# Extracellular vesicle proteins from untreated human SW480 colorectal cancer cells (1 to 251 of 2009)

Vesicles were pelleted at 100,000 g from the concentrated 18-hour conditioned medium of SW480 colorectal cancer cells grown without lipopolysaccharide. This fraction is best regarded as a mixed extracellular vesicle pellet. It forms the untreated reference for the lipopolysaccharide comparison.

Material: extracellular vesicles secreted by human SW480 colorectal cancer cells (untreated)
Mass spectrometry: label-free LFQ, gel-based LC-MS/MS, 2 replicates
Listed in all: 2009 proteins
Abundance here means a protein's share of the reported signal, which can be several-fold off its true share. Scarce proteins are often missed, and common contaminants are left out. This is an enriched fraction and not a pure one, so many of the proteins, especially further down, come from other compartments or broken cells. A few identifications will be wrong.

| Gene | Description | Amount (%) |
| --- | --- | --- |
| ANXA2/ANXA2P2 | Annexin A2 | 4.2 |
| GAPDH/GAPDHS | Glyceraldehyde-3-phosphate dehydrogenase | 2.6 |
| ANXA6 | Annexin | 2.6 |
| ACTN4 | Alpha-actinin-4 | 2.3 |
| ATP1A1 | Sodium/potassium-transporting ATPase subunit alpha-1 | 2 |
| SLC1A5 | Neutral amino acid transporter B(0) | 1.8 |
| HSPA8 | Heat shock cognate 71 kDa protein | 1.8 |
| ENO1 | Alpha-enolase | 1.8 |
| HSP90AB1/HSP90AB3P | Heat shock protein HSP 90-beta | 1.7 |
| SLC3A2 | Amino acid transporter heavy chain SLC3A2 | 1.6 |
| EEF1A1/EEF1A1P5 | Elongation factor 1-alpha 1 | 1.6 |
| SLC2A1 | Solute carrier family 2, facilitated glucose transporter member 1 | 1.6 |
| SLC2A3/SLC2A14 | Solute carrier family 2, facilitated glucose transporter member 3 | 1.5 |
| MSN | Moesin | 1.4 |
| PKM/PKLR | Pyruvate kinase PKM | 1.3 |
| CLTC | Clathrin heavy chain 1 | 1.3 |
| MYO1D/MYO1G | Unconventional myosin-Id | 1.3 |
| BSG | Basigin | 1 |
| LGALS3BP | Galectin-3-binding protein | 1 |
| TGFBI | Transforming growth factor-beta-induced protein ig-h3 | 0.88 |
| HSP90AA1/HSP90AA2P/HSP90AA4P | Heat shock protein HSP 90-alpha | 0.86 |
| ALDOA | Fructose-bisphosphate aldolase A | 0.82 |
| LDHA | L-lactate dehydrogenase A chain | 0.8 |
| FASN | Fatty acid synthase | 0.76 |
| ITGB4 | Integrin beta-4 | 0.76 |
| TUBB4B | Tubulin beta-4B chain | 0.75 |
| KRT18 | Keratin, type I cytoskeletal 18 | 0.75 |
| H1-4 | Histone H1.4 | 0.68 |
| LDHB/LDHC | L-lactate dehydrogenase B chain | 0.66 |
| EPCAM | Epithelial cell adhesion molecule | 0.66 |
| PGK1 | Phosphoglycerate kinase 1 | 0.65 |
| MYO1C | Unconventional myosin-Ic | 0.63 |
| YWHAZ | 14-3-3 protein zeta/delta | 0.62 |
| ITGA6 | Integrin alpha-6 | 0.61 |
| EEF2 | Elongation factor 2 | 0.59 |
| APOE | Apolipoprotein E | 0.58 |
| HLA-A | HLA class I histocompatibility antigen, A alpha chain | 0.57 |
| H1-5 | Histone H1.5 | 0.56 |
| FLNA | Filamin-A | 0.55 |
| MYH9/ACIN1 | Myosin-9 | 0.49 |
| CLIC1 | Chloride intracellular channel protein 1 | 0.48 |
| IQGAP1 | Ras GTPase-activating-like protein IQGAP1 | 0.47 |
| CSE1L | Exportin-2 | 0.46 |
| RPS27A/UBA52 | Ubiquitin-ribosomal protein eS31 fusion protein | 0.45 |
| FLNB | Filamin-B | 0.43 |
| CLU | Clusterin | 0.43 |
| PDCD6IP | Programmed cell death 6-interacting protein | 0.42 |
| ACTN1 | Alpha-actinin-1 | 0.4 |
| PTGFRN | Prostaglandin F2 receptor negative regulator | 0.4 |
| GNB2/GNB4/GNB3 | Guanine nucleotide-binding protein G(I)/G(S)/G(T) subunit beta-2 | 0.4 |
| ATP1B3 | Sodium/potassium-transporting ATPase subunit beta-3 | 0.4 |
| AGRN | Agrin | 0.39 |
| DYNC1H1 | Cytoplasmic dynein 1 heavy chain 1 | 0.38 |
| YWHAE | 14-3-3 protein epsilon | 0.38 |
| PLEC | Plectin | 0.38 |
| GNAI2/GNAT1/GNAT2/… | Guanine nucleotide-binding protein G(i) subunit alpha-2 | 0.38 |
| AHCY | Adenosylhomocysteinase | 0.37 |
| FN1 | Fibronectin | 0.37 |
| SLC7A5 | Large neutral amino acids transporter small subunit 1 | 0.33 |
| LMNA | Prelamin-A/C | 0.33 |
| SLC16A1 | Monocarboxylate transporter 1 | 0.32 |
| SERPINE1 | Plasminogen activator inhibitor 1 | 0.32 |
| PRKDC | DNA-dependent protein kinase catalytic subunit | 0.32 |
| EZR | Ezrin | 0.32 |
| EIF4A1 | Eukaryotic initiation factor 4A-I | 0.3 |
| EHD4 | EH domain-containing protein 4 | 0.29 |
| HSPG2 | Basement membrane-specific heparan sulfate proteoglycan core protein | 0.29 |
| ACTA1/ACTC1/ACTG2/… | Actin, alpha skeletal muscle | 0.28 |
| CCT8 | T-complex protein 1 subunit theta | 0.26 |
| EEF1G | Elongation factor 1-gamma | 0.26 |
| H2AC14/H2AC12/H2AC18/… | Histone H2A type 1-J | 0.26 |
| ANXA5 | Annexin A5 | 0.25 |
| CD9 | CD9 antigen | 0.25 |
| GPI | Glucose-6-phosphate isomerase | 0.25 |
| RPL4 | Large ribosomal subunit protein uL4 | 0.23 |
| CTNNA1/CTNNA3 | Catenin alpha-1 | 0.23 |
| TCP1 | T-complex protein 1 subunit alpha | 0.23 |
| LGALS3 | Galectin-3 | 0.23 |
| COL18A1 | Collagen alpha-1(XVIII) chain | 0.23 |
| SDCBP | Syntenin-1 | 0.22 |
| GDI2 | Rab GDP dissociation inhibitor beta | 0.22 |
| CNP | 2',3'-cyclic-nucleotide 3'-phosphodiesterase | 0.22 |
| RPS3A | Small ribosomal subunit protein eS1 | 0.22 |
| SFN | 14-3-3 protein sigma | 0.21 |
| H2BC14/H2BC15/H2BC9/… | Histone H2B type 1-M | 0.2 |
| EHD1 | EH domain-containing protein 1 | 0.2 |
| GANAB | Neutral alpha-glucosidase AB | 0.2 |
| UBA1 | Ubiquitin-like modifier-activating enzyme 1 | 0.19 |
| IGFBP3 | Insulin-like growth factor-binding protein 3 | 0.19 |
| ITGB1 | Integrin beta-1 | 0.19 |
| VCP | Transitional endoplasmic reticulum ATPase | 0.19 |
| HSPA1A | Heat shock 70 kDa protein 1A/1B | 0.19 |
| RPL7A | Large ribosomal subunit protein eL8 | 0.18 |
| NPM1 | Nucleophosmin | 0.18 |
| H3C15/H3-3A/H3-4/… | Histone H3.2 | 0.18 |
| H4C1 | Histone H4 | 0.18 |
| CCT2 | T-complex protein 1 subunit beta | 0.18 |
| VIL1/AVIL | Villin-1 | 0.18 |
| SPTBN1 | Spectrin beta chain, non-erythrocytic 1 | 0.18 |
| GNB1 | Guanine nucleotide-binding protein G(I)/G(S)/G(T) subunit beta-1 | 0.18 |
| JUP | Junction plakoglobin | 0.17 |
| ANXA3 | Annexin A3 | 0.17 |
| CCT5 | T-complex protein 1 subunit epsilon | 0.17 |
| RPL7 | Large ribosomal subunit protein uL30 | 0.17 |
| EGFR | Epidermal growth factor receptor | 0.17 |
| MACROH2A1 | Core histone macro-H2A.1 | 0.17 |
| SPTAN1 | Spectrin alpha chain, non-erythrocytic 1 | 0.17 |
| GNAS | Guanine nucleotide-binding protein G(s) subunit alpha isoforms short | 0.17 |
| CCT3 | T-complex protein 1 subunit gamma | 0.16 |
| SLC16A3 | Monocarboxylate transporter 4 | 0.16 |
| ANXA4 | Annexin A4 | 0.16 |
| HSPA5 | Endoplasmic reticulum chaperone BiP | 0.16 |
| HSPA6/HSPA7 | Heat shock 70 kDa protein 6 | 0.16 |
| TACSTD2 | Tumor-associated calcium signal transducer 2 | 0.16 |
| NCL | Nucleolin | 0.16 |
| EPHA2 | Ephrin type-A receptor 2 | 0.15 |
| TFRC/TFR2 | Transferrin receptor protein 1 | 0.15 |
| CCT6A | T-complex protein 1 subunit zeta | 0.15 |
| XRCC6 | X-ray repair cross-complementing protein 6 | 0.15 |
| TKT | Transketolase | 0.15 |
| RPS3 | Small ribosomal subunit protein uS3 | 0.14 |
| YWHAB | 14-3-3 protein beta/alpha | 0.14 |
| KPNB1 | Importin subunit beta-1 | 0.14 |
| CCT4 | T-complex protein 1 subunit delta | 0.14 |
| DOCK9 | Dedicator of cytokinesis protein 9 | 0.14 |
| PLXNB2 | Plexin-B2 | 0.14 |
| IQGAP2 | Ras GTPase-activating-like protein IQGAP2 | 0.14 |
| ATIC | Bifunctional purine biosynthesis protein ATIC | 0.14 |
| IST1 | IST1 homolog | 0.14 |
| TGM2/TGM5 | Protein-glutamine gamma-glutamyltransferase 2 | 0.14 |
| GNAI3 | Guanine nucleotide-binding protein G(i) subunit alpha-3 | 0.14 |
| VGF | Neurosecretory protein VGF | 0.13 |
| HNRNPU | Heterogeneous nuclear ribonucleoprotein U | 0.13 |
| POTEE/POTEKP | POTE ankyrin domain family member E | 0.13 |
| TUBB/TUBB8B | Tubulin beta chain | 0.13 |
| XRCC5 | X-ray repair cross-complementing protein 5 | 0.13 |
| TPI1 | Triosephosphate isomerase | 0.13 |
| YWHAQ | 14-3-3 protein theta | 0.12 |
| LSR | Lipolysis-stimulated lipoprotein receptor | 0.12 |
| CTNNB1 | Catenin beta-1 | 0.12 |
| CTNND1 | Catenin delta-1 | 0.12 |
| CDCP1 | CUB domain-containing protein 1 | 0.12 |
| ITGAV | Integrin alpha-V | 0.12 |
| YES1/FGR | Tyrosine-protein kinase Yes | 0.12 |
| CCT7 | T-complex protein 1 subunit eta | 0.12 |
| MYO1B | Unconventional myosin-Ib | 0.12 |
| PPIA/PPIAL4A/PPIAL4D | Peptidyl-prolyl cis-trans isomerase A | 0.12 |
| MCAM | Cell surface glycoprotein MUC18 | 0.12 |
| PARP1 | Poly [ADP-ribose] polymerase 1 | 0.11 |
| ACLY | ATP-citrate synthase | 0.11 |
| HNRNPK | Heterogeneous nuclear ribonucleoprotein K | 0.11 |
| DHX9 | ATP-dependent RNA helicase A | 0.11 |
| PRDX1 | Peroxiredoxin-1 | 0.11 |
| RPS4X | Small ribosomal subunit protein eS4, X isoform | 0.11 |
| YWHAG | 14-3-3 protein gamma | 0.11 |
| VIM/DES | Vimentin | 0.11 |
| HSPH1 | Heat shock protein 105 kDa | 0.11 |
| HSP90B1/HSP90B2P | Endoplasmin | 0.11 |
| MTHFD1 | C-1-tetrahydrofolate synthase, cytoplasmic | 0.11 |
| CORO1C/CORO6 | Coronin-1C | 0.11 |
| WDR1 | WD repeat-containing protein 1 | 0.11 |
| PPP1CA | Serine/threonine-protein phosphatase PP1-alpha catalytic subunit | 0.11 |
| DARS1 | Aspartate--tRNA ligase, cytoplasmic | 0.11 |
| HSPD1 | 60 kDa heat shock protein, mitochondrial | 0.1 |
| STIP1 | Stress-induced-phosphoprotein 1 | 0.1 |
| QSOX1 | Sulfhydryl oxidase 1 | 0.1 |
| TOP1/TOP1MT | DNA topoisomerase 1 | 0.1 |
| PA2G4 | Proliferation-associated protein 2G4 | 0.1 |
| CHMP2A | Charged multivesicular body protein 2a | 0.1 |
| AHNAK | Neuroblast differentiation-associated protein AHNAK | 0.1 |
| RPSA | Small ribosomal subunit protein uS2 | 0.099 |
| ANXA11 | Annexin A11 | 0.099 |
| HNRNPA1 | Heterogeneous nuclear ribonucleoprotein A1 | 0.099 |
| NELL2 | Protein kinase C-binding protein NELL2 | 0.099 |
| CAD | Multifunctional protein CAD | 0.099 |
| PDIA3 | Protein disulfide-isomerase A3 | 0.098 |
| PLOD3 | Multifunctional procollagen lysine hydroxylase and glycosyltransferase LH3 | 0.098 |
| TALDO1 | Transaldolase | 0.098 |
| RUVBL2 | RuvB-like 2 | 0.098 |
| PCBP1/PCBP4 | Poly(rC)-binding protein 1 | 0.097 |
| PSMD11 | 26S proteasome non-ATPase regulatory subunit 11 | 0.097 |
| PSMD2 | 26S proteasome non-ATPase regulatory subunit 2 | 0.096 |
| RPS2 | Small ribosomal subunit protein uS5 | 0.096 |
| CAND1/CAND2 | Cullin-associated NEDD8-dissociated protein 1 | 0.096 |
| RPL5 | Large ribosomal subunit protein uL18 | 0.095 |
| EPRS1 | Bifunctional glutamate/proline--tRNA ligase | 0.094 |
| HSPA4 | Heat shock 70 kDa protein 4 | 0.093 |
| DLG1 | Disks large homolog 1 | 0.093 |
| MYOF | Myoferlin | 0.093 |
| CPNE3 | Copine-3 | 0.093 |
| FSCN1 | Fascin | 0.092 |
| ITGA3 | Integrin alpha-3 | 0.09 |
| ITGA2 | Integrin alpha-2 | 0.09 |
| PCNA | Proliferating cell nuclear antigen | 0.089 |
| MDH1 | Malate dehydrogenase, cytoplasmic | 0.088 |
| PRF1 | Perforin-1 | 0.087 |
| RPL3/RPL3L | Large ribosomal subunit protein uL3 | 0.086 |
| ACSL4 | Long-chain-fatty-acid--CoA ligase 4 | 0.086 |
| RACK1 | Small ribosomal subunit protein RACK1 | 0.085 |
| GNA13 | Guanine nucleotide-binding protein subunit alpha-13 | 0.085 |
| SEPTIN9 | Septin-9 | 0.084 |
| HNRNPC/HNRNPCL1 | Heterogeneous nuclear ribonucleoproteins C1/C2 | 0.083 |
| NIBAN2 | Protein Niban 2 | 0.082 |
| RPL8 | Large ribosomal subunit protein uL2 | 0.081 |
| RPS6 | Small ribosomal subunit protein eS6 | 0.081 |
| NQO1 | NAD(P)H dehydrogenase [quinone] 1 | 0.081 |
| GGH | Gamma-glutamyl hydrolase | 0.081 |
| CAP1/CAP2 | Adenylyl cyclase-associated protein 1 | 0.081 |
| FKBP4 | Peptidyl-prolyl cis-trans isomerase FKBP4 | 0.08 |
| CD44 | CD44 antigen | 0.08 |
| TLN1 | Talin-1 | 0.08 |
| DDB1 | DNA damage-binding protein 1 | 0.079 |
| HNRNPD | Heterogeneous nuclear ribonucleoprotein D0 | 0.079 |
| RUVBL1 | RuvB-like 1 | 0.079 |
| EIF2S3/EIF2S3B | Eukaryotic translation initiation factor 2 subunit 3 | 0.079 |
| ASS1 | Argininosuccinate synthase | 0.078 |
| PGAM1/PGAM4/PGAM2 | Phosphoglycerate mutase 1 | 0.078 |
| SYK/ZAP70/ANKK1 | Tyrosine-protein kinase SYK | 0.078 |
| SND1 | Staphylococcal nuclease domain-containing protein 1 | 0.077 |
| TINAGL1 | Tubulointerstitial nephritis antigen-like | 0.077 |
| PPP2R1A | Serine/threonine-protein phosphatase 2A 65 kDa regulatory subunit A alpha isoform | 0.077 |
| PAICS | Bifunctional phosphoribosylaminoimidazole carboxylase/phosphoribosylaminoimidazole succinocarboxamide synthetase | 0.077 |
| HNRNPA2B1 | Heterogeneous nuclear ribonucleoproteins A2/B1 | 0.077 |
| SEPTIN7/SEPTIN14 | Septin-7 | 0.076 |
| IMPDH2 | Inosine-5'-monophosphate dehydrogenase 2 | 0.076 |
| PABPC1/PABPC3/PABPC5 | Polyadenylate-binding protein 1 | 0.076 |
| CTSD | Cathepsin D | 0.075 |
| DSP | Desmoplakin | 0.075 |
| TPM3 | Tropomyosin alpha-3 chain | 0.074 |
| PALS2 | Protein PALS2 | 0.074 |
| CLIC4/CLIC2 | Chloride intracellular channel protein 4 | 0.073 |
| NPEPPS/NPEPPSL1 | Puromycin-sensitive aminopeptidase | 0.073 |
| CEMIP | Cell migration-inducing and hyaluronan-binding protein | 0.072 |
| IPO5 | Importin-5 | 0.072 |
| H1-0 | Histone H1.0 | 0.071 |
| ADAM10 | Disintegrin and metalloproteinase domain-containing protein 10 | 0.071 |
| HMGB1/HMGB1P1 | High mobility group protein B1 | 0.071 |
| IDH1 | Isocitrate dehydrogenase [NADP] cytoplasmic | 0.071 |
| GARS1 | Glycine--tRNA ligase | 0.07 |
| RDX | Radixin | 0.069 |
| ITGB5 | Integrin beta-5 | 0.067 |
| CHMP4B | Charged multivesicular body protein 4b | 0.067 |
| STX4 | Syntaxin-4 | 0.067 |
| IGSF8 | Immunoglobulin superfamily member 8 | 0.067 |
| PKP3 | Plakophilin-3 | 0.066 |
| SYNCRIP | Heterogeneous nuclear ribonucleoprotein Q | 0.066 |
| MFGE8 | Lactadherin | 0.066 |
| ST14 | Suppressor of tumorigenicity 14 protein | 0.066 |
| SFPQ | Splicing factor, proline- and glutamine-rich | 0.066 |
| DIP2B | Disco-interacting protein 2 homolog B | 0.065 |
| RAN | GTP-binding nuclear protein Ran | 0.065 |

Plasma-membrane transporters are unusually prominent: the Na+/K+-ATPase, the amino acid transporters SLC1A5 and SLC3A2, and the glucose transporters GLUT1 and GLUT3. Annexins, basigin, EpCAM, integrins beta-4 and alpha-6, PTGFRN and ALIX are also prominent, consistent with membrane-derived vesicles.